Title: Canis lupus SPG7 (SPG7, paraplegin matrix AAA peptidase subunit)

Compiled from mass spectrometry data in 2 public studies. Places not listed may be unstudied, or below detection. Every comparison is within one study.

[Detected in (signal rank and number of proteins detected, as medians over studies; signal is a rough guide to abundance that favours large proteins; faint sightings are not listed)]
endothelial colony-forming cells; no. 4600 of 7200 (1 study)

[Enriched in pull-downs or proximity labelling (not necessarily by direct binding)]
claudin 10b pull-down vs GFP alone — anti-GFP pull-downs from MDCK-C7 cells expressing tagged human claudins or GFP — 4.6x (n=4)
claudin 12 pull-down vs GFP alone — anti-GFP pull-downs from MDCK-C7 cells expressing tagged human claudins or GFP — 2.4x (n=4)
claudin 14 pull-down vs GFP alone — anti-GFP pull-downs from MDCK-C7 cells expressing tagged human claudins or GFP — 2.2x (n=4)
claudin 15 pull-down vs GFP alone — anti-GFP pull-downs from MDCK-C7 cells expressing tagged human claudins or GFP — 2.9x (n=4); this study has 3 more such comparisons